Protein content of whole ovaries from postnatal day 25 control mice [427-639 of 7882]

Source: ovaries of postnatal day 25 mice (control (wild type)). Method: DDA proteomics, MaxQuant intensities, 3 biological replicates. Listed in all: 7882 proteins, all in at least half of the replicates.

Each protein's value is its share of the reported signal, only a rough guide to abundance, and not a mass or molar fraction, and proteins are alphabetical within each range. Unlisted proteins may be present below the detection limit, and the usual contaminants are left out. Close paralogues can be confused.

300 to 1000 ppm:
symbol	protein
Abi1	Abl interactor 1
Acadvl	Very long-chain specific acyl-CoA dehydrogenase, mitochondrial
Actn1	Alpha-actinin-1
Actr2	Actin-related protein 2
Actr3	Actin-related protein 3
Adk	Adenosine kinase
Ahsa1	Activator of 90 kDa heat shock protein ATPase homolog 1
Ahsg	Alpha-2-HS-glycoprotein
Aifm1	Apoptosis-inducing factor 1, mitochondrial
Ak3	GTP:AMP phosphotransferase AK3, mitochondrial
Akr1a1	Aldo-keto reductase family 1 member A1
Aldh6a1	Methylmalonate-semialdehyde/malonate-semialdehyde dehydrogenase [acylating], mitochondrial
Aldh9a1	4-trimethylaminobutyraldehyde dehydrogenase
Anln	Anillin
Anp32e	Acidic leucine-rich nuclear phosphoprotein 32 family member E
Anxa4	Annexin A4
Ap2b1	AP-2 complex subunit beta
Apoa4	Apolipoprotein A-IV
Arf4	ADP-ribosylation factor 4
Atox1	Copper transport protein ATOX1
Atp2a2	Sarcoplasmic/endoplasmic reticulum calcium ATPase 2
Atp5f1e	ATP synthase F(1) complex subunit epsilon, mitochondrial
Bclaf1	Bcl-2-associated transcription factor 1
Bgn	Biglycan
Bub3	Mitotic checkpoint protein BUB3
C1qbp	Complement component 1 Q subcomponent-binding protein, mitochondrial
Cacybp	Calcyclin-binding protein
Cav1	Caveolin-1
Cavin1	Caveolae-associated protein 1
Cbr1	Carbonyl reductase [NADPH] 1
Cbx1	Chromobox protein homolog 1
Cct7	T-complex protein 1 subunit eta
Clta	Clathrin light chain A
Clu	Clusterin
Cmpk1	UMP-CMP kinase
Col1a1	Collagen alpha-1(I) chain
Cox6c	Cytochrome c oxidase subunit 6C
Cox7a2	Cytochrome c oxidase subunit 7A2, mitochondrial
Cox7c	Cytochrome c oxidase subunit 7C, mitochondrial
Ctbp1	C-terminal-binding protein 1
Cygb	Cytoglobin
Dars1	Aspartate--tRNA ligase, cytoplasmic
Dcn	Decorin
Ddb1	DNA damage-binding protein 1
Ddx1	ATP-dependent RNA helicase DDX1
Dek	Protein DEK
Des	Desmin
Dhx9	ATP-dependent RNA helicase A
Dlat	Dihydrolipoyllysine-residue acetyltransferase component of pyruvate dehydrogenase complex, mitochondrial
Dut	Deoxyuridine 5'-triphosphate nucleotidohydrolase
Eif3e	Eukaryotic translation initiation factor 3 subunit E
Eif3f	Eukaryotic translation initiation factor 3 subunit F
Eif3g	Eukaryotic translation initiation factor 3 subunit G
Eif4b	Eukaryotic translation initiation factor 4B
Eln	Elastin
Elob	Elongin-B
Eloc	Elongin-C
Erp29	Endoplasmic reticulum resident protein 29
Erp44	Endoplasmic reticulum resident protein 44
Extl2	Exostosin-like 2
Ezr	Ezrin
Fau	Ubiquitin-like FUBI-ribosomal protein eS30 fusion protein
Fdxr	NADPH:adrenodoxin oxidoreductase, mitochondrial
Fgb	Fibrinogen beta chain
Fkbp4	Peptidyl-prolyl cis-trans isomerase FKBP4
Galk1	Galactokinase
Gart	Trifunctional purine biosynthetic protein adenosine-3
Glud1	Glutamate dehydrogenase 1, mitochondrial
Gmps	GMP synthase [glutamine-hydrolyzing]
Gpi	Glucose-6-phosphate isomerase
Gsn	Gelsolin
Gsta4	Glutathione S-transferase A4
Gsto1	Glutathione S-transferase omega-1
Gyg1	Glycogenin-1
Hdac2	Histone deacetylase 2
Hdlbp	Vigilin
Hmgb2	High mobility group protein B2
Hmgb3	High mobility group protein B3
Hmgcl	Hydroxymethylglutaryl-CoA lyase, mitochondrial
Hnrnpdl	Heterogeneous nuclear ribonucleoprotein D-like
Hnrnpul2	Heterogeneous nuclear ribonucleoprotein U-like protein 2
Hsd17b4	Peroxisomal multifunctional enzyme type 2
Iars2	Isoleucine--tRNA ligase, mitochondrial
Immt	MICOS complex subunit Mic60
Khdrbs1	KH domain-containing, RNA-binding, signal transduction-associated protein 1
Kng1	Kininogen-1
Kpnb1	Importin subunit beta-1
Lamb1	Laminin subunit beta-1
Lman1	Protein ERGIC-53
Lpp	Lipoma-preferred partner homolog
Lrp1	Prolow-density lipoprotein receptor-related protein 1
Lrrc59	Leucine-rich repeat-containing protein 59
Lsm3	U6 snRNA-associated Sm-like protein LSm3
Map4	Microtubule-associated protein 4
Matr3	Matrin-3
Mcm2	DNA replication licensing factor MCM2
Mlec	Malectin
Mogs	Mannosyl-oligosaccharide glucosidase
Mrps11	Small ribosomal subunit protein uS11m
Mrtfb	Myocardin-related transcription factor B
Mtarc2	Mitochondrial amidoxime reducing component 2
Myef2	Myelin expression factor 2
Nap1l1	Nucleosome assembly protein 1-like 1
Napa	Alpha-soluble NSF attachment protein
Nasp	Nuclear autoantigenic sperm protein
Ndufa7	NADH dehydrogenase [ubiquinone] 1 alpha subcomplex subunit 7
Nedd4	E3 ubiquitin-protein ligase NEDD4
Nlrp5	NACHT, LRR and PYD domains-containing protein 5
Nme1	Nucleoside diphosphate kinase A
Npm2	Nucleoplasmin-2
Nsfl1c	NSFL1 cofactor p47
Nudc	Nuclear migration protein nudC
Numa1	Nuclear mitotic apparatus protein 1
Ogn	Mimecan
Otub1	Ubiquitin thioesterase OTUB1
Pa2g4	Proliferation-associated protein 2G4
Pabpn1	Polyadenylate-binding protein 2
Paics	Bifunctional phosphoribosylaminoimidazole carboxylase/phosphoribosylaminoimidazole succinocarboxamide synthetase
Pdlim1	PDZ and LIM domain protein 1
Pfas	Phosphoribosylformylglycinamidine synthase
Phb2	Prohibitin-2
Phgdh	D-3-phosphoglycerate dehydrogenase
Phyhd1	Phytanoyl-CoA dioxygenase domain-containing protein 1
Prmt1	Protein arginine N-methyltransferase 1
Psma3	Proteasome subunit alpha type-3
Psma5	Proteasome subunit alpha type-5
Psma6	Proteasome subunit alpha type-6
Psmb2	Proteasome subunit beta type-2
Psmb4	Proteasome subunit beta type-4
Psmb6	Proteasome subunit beta type-6
Psmc1	26S proteasome regulatory subunit 4
Psmc2	26S proteasome regulatory subunit 7
Psmc4	26S proteasome regulatory subunit 6B
Psmc5	26S proteasome regulatory subunit 8
Psmd14	26S proteasome non-ATPase regulatory subunit 14
Ptgr3	Prostaglandin reductase-3
Puf60	Poly(U)-binding-splicing factor PUF60
Rab5c	Ras-related protein Rab-5C
Rab7a	Ras-related protein Rab-7a
Rad23b	UV excision repair protein RAD23 homolog B
Raly	RNA-binding protein Raly
Rcc2	Protein RCC2
Rdx	Radixin
Rhoa	Transforming protein RhoA
Rnh1	Ribonuclease inhibitor
Rpl10	Large ribosomal subunit protein uL16
Rpl13	Large ribosomal subunit protein eL13
Rpl18	Large ribosomal subunit protein eL18
Rpl30	Large ribosomal subunit protein eL30
Rpl32	Large ribosomal subunit protein eL32
Rpl35	Large ribosomal subunit protein uL29
Rpl35a	Large ribosomal subunit protein eL33
Rpl36	Large ribosomal subunit protein eL36
Rpl39	Large ribosomal subunit protein eL39
Rpl4	Large ribosomal subunit protein uL4
Rpl7	Large ribosomal subunit protein uL30
Rpn2	Dolichyl-diphosphooligosaccharide--protein glycosyltransferase subunit 2
Rps13	Small ribosomal subunit protein uS15
Rps15	Small ribosomal subunit protein uS19
Rps16	Small ribosomal subunit protein uS9
Rps27	Small ribosomal subunit protein eS27
Rps8	Small ribosomal subunit protein eS8
Rrbp1	Ribosome-binding protein 1
Rsu1	Ras suppressor protein 1
Rtcb	RNA-splicing ligase RtcB homolog
Rtn4	Reticulon-4
Ruvbl1	RuvB-like 1
Ruvbl2	RuvB-like 2
Safb2	Scaffold attachment factor B2
Sap18	Histone deacetylase complex subunit SAP18
Scp2	Sterol carrier protein 2
Sec11a	Signal peptidase complex catalytic subunit SEC11A
Sec31a	Protein transport protein Sec31A
Serbp1	SERPINE1 mRNA-binding protein 1
Serpina1a	Alpha-1-antitrypsin 1-1
Serpinc1	Antithrombin-III
Sf3a1	Splicing factor 3A subunit 1
Sf3b1	Splicing factor 3B subunit 1
Sf3b2	Splicing factor 3B subunit 2
Shmt2	Serine hydroxymethyltransferase, mitochondrial
Smarcc1	SWI/SNF complex subunit SMARCC1
Snd1	Staphylococcal nuclease domain-containing protein 1
Snrpa	U1 small nuclear ribonucleoprotein A
Snx3	Sorting nexin-3
Spr	Sepiapterin reductase
Sptan1	Spectrin alpha chain, non-erythrocytic 1
Sptbn1	Spectrin beta chain, non-erythrocytic 1
Srm	Spermidine synthase
Srsf5	Serine/arginine-rich splicing factor 5
Srsf6	Serine/arginine-rich splicing factor 6
Stt3b	Dolichyl-diphosphooligosaccharide--protein glycosyltransferase subunit STT3B
Suclg1	Succinate--CoA ligase [ADP/GDP-forming] subunit alpha, mitochondrial
Syne3	Nesprin-3
Synpo	Synaptopodin
Tgm2	Protein-glutamine gamma-glutamyltransferase 2
Tmed10	Transmembrane emp24 domain-containing protein 10
Tmed9	Transmembrane emp24 domain-containing protein 9
Tpp1	Tripeptidyl-peptidase 1
Tra2b	Transformer-2 protein homolog beta
Tsc22d1	TSC22 domain family protein 1
Tsc22d2	TSC22 domain family protein 2
Tubb4a	Tubulin beta-4A chain
Tufm	Elongation factor Tu, mitochondrial
Ube2k	Ubiquitin-conjugating enzyme E2 K
Ube2l3	Ubiquitin-conjugating enzyme E2 L3
Ubxn2b	UBX domain-containing protein 2B
Umps	Uridine 5'-monophosphate synthase
Usp5	Ubiquitin carboxyl-terminal hydrolase 5
Vapa	Vesicle-associated membrane protein-associated protein A
Vat1	Synaptic vesicle membrane protein VAT-1 homolog
Vcl	Vinculin
Ywhah	14-3-3 protein eta
Zyx	Zyxin